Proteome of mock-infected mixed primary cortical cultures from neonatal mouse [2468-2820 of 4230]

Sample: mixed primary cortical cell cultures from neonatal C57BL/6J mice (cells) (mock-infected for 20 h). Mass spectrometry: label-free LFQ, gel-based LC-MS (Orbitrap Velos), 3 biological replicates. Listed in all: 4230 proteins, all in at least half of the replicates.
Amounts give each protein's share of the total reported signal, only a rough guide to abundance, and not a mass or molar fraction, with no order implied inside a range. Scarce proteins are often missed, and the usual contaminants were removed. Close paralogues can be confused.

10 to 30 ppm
- 2410002F23Rik [Q3TE80]
- Aaas [P58742]
- Abhd6 [Q8R2Y0]
- Abraxas2 [Q3TCJ1]
- Acad8 [Q9D7B6]
- Acsf3 [Q3URE1]
- Acsl3 [Q9CZW4]
- Acyp2 [P56375]
- Adi1 [Q99JT9]
- Adissp [Q9D1K7]
- Adnp [Q9Z103]
- Ado [Q6PDY2]
- Afap1l2 [Q5DTU0]
- Afg3l2 [Q8JZQ2]
- Ak4 [Q9WUR9]
- Akap5 [D3YVF0]
- Anapc1 [P53995]
- Ap3s1 [Q9DCR2]
- Apoo [Q9DCZ4]
- App [P12023]
- Arhgef2 [Q60875]
- Arih1 [Q9Z1K5]
- Arl2bp [Q9D385]
- Armc1 [Q9D7A8]
- Asf1a [Q9CQE6]
- Ash2l [Q91X20]
- Atcay [Q8BHE3]
- Atl3 [Q91YH5]
- Atp2b2 [Q9R0K7]
- Atp2b4 [Q6Q477]
- Atxn2 [O70305]
- B3galt6 [Q91Z92]
- Babam2 [Q8K3W0]
- Bag1 [Q60739]
- Bag3 [Q9JLV1]
- Bcat2 [O35855]
- Cachd1 [Q6PDJ1]
- Camlg [P49070]
- Casp6 [O08738]
- Casp7 [P97864]
- Cbfb [Q08024]
- Ccdc90b [Q8C3X2]
- Ccs [Q9WU84]
- Cd109 [Q8R422]
- Cd63 [P41731]
- Cdc16 [Q8R349]
- Cdc73 [Q8JZM7]
- Celf1 [P28659]
- Cfap300 [Q8CC70]
- Cherp [Q8CGZ0]
- Chkb [O55229]
- Chm [Q9QXG2]
- Chmp1b2/Chmp1b1 [Q9CQD4]
- Chmp3 [Q9CQ10]
- Chmp5 [Q9D7S9]
- Chordc1 [Q9D1P4]
- Chp1 [P61022]
- Chtop [Q9CY57]
- Ciao1 [Q99KN2]
- Clptm1l [Q8BXA5]
- Clvs1 [Q9D4C9]
- Coro1a [O89053]
- Cox7c [P17665]
- Cpsf3 [Q9QXK7]
- Csad [Q9DBE0]
- Csl [Q80X68]
- Ctnnal1 [O88327]
- Ctnnbl1 [Q9CWL8]
- Ctps2 [P70303]
- Cttnbp2nl [Q99LJ0]
- Dcaf8 [Q8N7N5]
- Ddx21 [Q9JIK5]
- Ddx39a [Q8VDW0]
- Dis3 [Q9CSH3]
- Dis3l2 [Q8CI75]
- Dnaja3 [Q99M87]
- Dnajc11 [Q5U458]
- Dnm3 [Q8BZ98]
- Dock1 [Q8BUR4]
- Dtna [Q9D2N4]
- Dtymk [P97930]
- Dusp3 [Q9D7X3]
- Ecpas [Q6PDI5]
- Ecsit [Q9QZH6]
- Emc4 [Q9CZX9]
- Emc6 [Q9CQW0]
- Eml2 [Q7TNG5]
- Enah [Q03173]
- Erlin1 [Q91X78]
- Exosc4 [Q921I9]
- Exosc6 [Q8BTW3]
- Faf2 [Q3TDN2]
- Fahd1 [Q8R0F8]
- Fam114a2 [Q8VE88]
- Fam210a [Q8BGY7]
- Fam50a [Q9WV03]
- Fat4 [Q2PZL6]
- Fcho2 [Q3UQN2]
- Fdxr [Q61578]
- Fkbp15 [Q6P9Q6]
- Fkbp5 [Q64378]
- Fkbp9 [Q9Z247]
- Fn3krp [Q8K274]
- Fnbp1l [Q8K012]
- Fntb [Q8K2I1]
- Fto [Q8BGW1]
- Fxn [O35943]
- Gabarap [Q9DCD6]
- Gabarapl1 [Q8R3R8]
- Gar1 [Q9CY66]
- Gatad2b [Q8VHR5]
- Gemin5 [Q8BX17]
- Gipc1 [Q9Z0G0]
- Git1 [Q68FF6]
- Gls [D3Z7P3]
- Gmds [Q8K0C9]
- Gmppa [Q922H4]
- Gmpr [Q9DCZ1]
- Gnpda2 [Q9CRC9]
- Golga5 [Q9QYE6]
- Gosr2 [O35166]
- Gpx7 [Q99LJ6]
- Grsf1 [Q8C5Q4]
- Gsk3a [Q2NL51]
- H2-K1 [P01901]
- Hat1 [Q8BY71]
- Higd1a [Q9JLR9]
- Hip1r [Q9JKY5]
- Homer1 [Q9Z2Y3]
- Hpca [P84075]
- Iba57 [Q8CAK1]
- Ift27 [Q9D0P8]
- Ik [Q9Z1M8]
- Ilk [O55222]
- Impact [O55091]
- Jakmip3 [Q5DTN8]
- Jpt1 [P97825]
- Kdm1a [Q6ZQ88]
- Kidins220 [E9Q9B7]
- Kif3b [Q61771]
- Kyat3 [Q71RI9]
- Lactb [Q9EP89]
- Lamb2 [Q61292]
- Larp7 [Q05CL8]
- Lcmt1 [A2RTH5]
- Ldah [Q8BVA5]
- Llgl1 [Q80Y17]
- Lrrc4b [P0C192]
- Lrrc8a [Q80WG5]
- Lsm5 [P62322]
- Lsm7 [Q9CQQ8]
- Mad2l1 [Q9Z1B5]
- Magt1 [Q9CQY5]
- Mapk14 [P47811]
- Mavs [Q8VCF0]
- Meis2/Meis1 [P97367]
- Metap1 [Q8BP48]
- Mgat2 [Q921V5]
- Mgat5 [Q8R4G6]
- Mgll [O35678]
- Mia3 [Q8BI84]
- Mipep [A6H611]
- Mlc1 [Q8VHK5]
- Mmgt1 [Q8K273]
- Mphosph8 [Q3TYA6]
- Mrpl38 [Q8K2M0]
- Mrpl4 [Q9DCU6]
- Mrpl41 [Q9CQN7]
- Mrpl44 [Q9CY73]
- Mrpl45 [Q9D0Q7]
- Mrpl48 [Q8JZS9]
- Mrps10 [Q80ZK0]
- Mrps16 [Q9CPX7]
- Mrps17 [Q9CQE3]
- Mrps28 [Q9CY16]
- Mrps30 [Q9D0G0]
- Mrps6 [P58064]
- Mt-Cyb [P00158]
- Mttp [O08601]
- Mvb12b [Q6KAU4]
- Mvk [Q9R008]
- Ncs1 [Q8BNY6]
- Ndrg1 [Q62433]
- Ndrg4 [Q8BTG7]
- Ndufa7 [Q9Z1P6]
- Ndufb11 [O09111]
- Ndufv3 [Q8BK30]
- Necap1 [Q9CR95]
- Necap2 [Q9D1J1]
- Nectin2 [P32507]
- Nek7 [Q9ES74]
- Nfasc [Q810U3]
- Nfyc [P70353]
- Niban1 [Q3UW53]
- Npepl1 [Q6NSR8]
- Npm3 [Q9CPP0]
- Nsun2 [Q1HFZ0]
- Ntrk2 [P15209]
- Nudt16 [Q6P3D0]
- Nup88 [Q8CEC0]
- Nup98 [Q6PFD9]
- P4ha1 [Q60715]
- Pacs1 [Q8K212]
- Padi2 [Q08642]
- Paf1 [Q8K2T8]
- Pals1 [Q9JLB2]
- Pbrm1 [Q8BSQ9]
- Pbxip1 [Q3TVI8]
- Pde12 [Q3TIU4]
- Pde2a [Q922S4]
- Pde6d [O55057]
- Pdpr [Q7TSQ8]
- Pex11b [Q9Z210]
- Pex14 [Q9R0A0]
- Pigk [Q9CXY9]
- Pithd1 [Q8BWR2]
- Plod3 [Q9R0E1]
- Plpp3 [Q99JY8]
- Pls1 [Q3V0K9]
- Plxna1 [P70206]
- Pofut1 [Q91ZW2]
- Pofut2 [Q8VHI3]
- Polr2d [Q9D7M8]
- Polr2j [O08740]
- Ppm1b [P36993]
- Ppm1e [Q80TL0]
- Ppp1r12a [Q9DBR7]
- Ppp1r14b [Q62084]
- Ppp2r5b [Q6PD28]
- Ppp4r1 [Q8K2V1]
- Preb [Q9WUQ2]
- Prkag2 [Q91WG5]
- Prpf3 [Q922U1]
- Prpf38a [Q4FK66]
- Prrc1 [Q3UPH1]
- Prune1 [Q8BIW1]
- Psen1/Psen2 [P49769]
- Pten [O08586]
- Ptk2 [P34152]
- Ptpra [P18052]
- Ptprz1 [B9EKR1]
- Ptrhd1 [D3Z4S3]
- Qtrt1 [Q9JMA2]
- Rab11fip5 [Q8R361]
- Rad21 [Q61550]
- Rars2 [Q3U186]
- Rasa1 [E9PYG6]
- Rdh14 [Q9ERI6]
- Rfc2 [Q9WUK4]
- Rfx3 [P48381]
- Rmdn3 [Q3UJU9]
- Rpia [P47968]
- Rps6ka5 [Q8C050]
- Rraga/Rragb [Q80X95]
- Rwdd1 [Q9CQK7]
- Sars2 [Q9JJL8]
- Sco1 [Q5SUC9]
- Sdhc [Q9CZB0]
- Sec11c [Q9D8V7]
- Sec61g [P60060]
- Sec62 [Q8BU14]
- Selenoh [Q3UQA7]
- Serinc1 [Q9QZI8]
- Serpini1 [O35684]
- Setd3 [Q91WC0]
- Sez6 [Q7TSK2]
- Sh3gl2 [Q62420]
- Skic3 [F8VPK0]
- Slc12a4 [Q9JIS8]
- Slc25a25 [A2ASZ8]
- Slc38a3 [Q9DCP2]
- Slc6a1 [P31648]
- Slc6a11 [P31650]
- Slk [O54988]
- Smap2 [Q7TN29]
- Smarca2 [Q6DIC0]
- Smarcd3 [Q6P9Z1]
- Smc6 [Q924W5]
- Smdt1 [Q9DB10]
- Snap47 [Q8R570]
- Snapin [Q9Z266]
- Snx4 [Q91YJ2]
- Sorcs2 [Q9EPR5]
- Spag7 [Q7TNE3]
- Spryd4 [Q91WK1]
- Srp14 [P16254]
- Srsf11 [Q3UIX4]
- Srxn1 [Q9D975]
- Stambp [Q9CQ26]
- Stard5 [Q9EPQ7]
- Stk24 [Q99KH8]
- Stk3 [Q9JI10]
- Stk4 [Q9JI11]
- Strip1 [Q8C079]
- Strn [O55106]
- Stx5 [Q8K1E0]
- Stx8 [O88983]
- Surf1 [P09925]
- Sympk [Q80X82]
- Synj1 [Q8CHC4]
- Syt6 [Q9R0N8]
- Tars2 [Q3UQ84]
- Tbc1d13 [Q8R3D1]
- Tbcel [Q8C5W3]
- Tdp1 [Q8BJ37]
- Tdrkh [Q80VL1]
- Terf2 [O35144]
- Thoc1 [Q8R3N6]
- Thoc5 [Q8BKT7]
- Timm22 [Q9CQ85]
- Timm23 [Q9WTQ8]
- Tkfc [Q8VC30]
- Tle3 [Q3TY99]
- Tm7sf3 [Q9CRG1]
- Tmem14c [Q9CQN6]
- Tmem201 [A2A8U2]
- Tnfaip8 [Q921Z5]
- Tnpo2 [Q99LG2]
- Tnpo3 [Q6P2B1]
- Tpbg [Q9Z0L0]
- Trappc5 [Q9CQA1]
- Trim25 [Q61510]
- Trim3 [Q9R1R2]
- Trrap [Q80YV3]
- Tuba4a [P68368]
- Tubgcp2 [Q921G8]
- Txlna [Q6PAM1]
- Txndc9 [Q9CQ79]
- Ubap2l [Q80X50]
- Ube2z [Q3UE37]
- Ubfd1 [Q78JW9]
- Ublcp1 [Q8BGR9]
- Unc119b [Q8C4B4]
- Usp10 [P52479]
- Vps16 [Q920Q4]
- Vps18 [Q8R307]
- Vps33a [Q9D2N9]
- Vps37b [Q8R0J7]
- Vps4b [P46467]
- Vps53 [Q8CCB4]
- Vwa8 [Q8CC88]
- Wasf1 [Q8R5H6]
- Wdr12 [Q9JJA4]
- Wdr13 [Q91V09]
- Wdr26 [Q8C6G8]
- Xab2 [Q9DCD2]
- Xpot [Q9CRT8]
- Xrcc6 [P23475]
- Xrn1 [P97789]
- Yeats4 [Q9CR11]
- Zbtb8os [Q505B7]
- Znf326 [O88291]
- Znf512 [Q69Z99]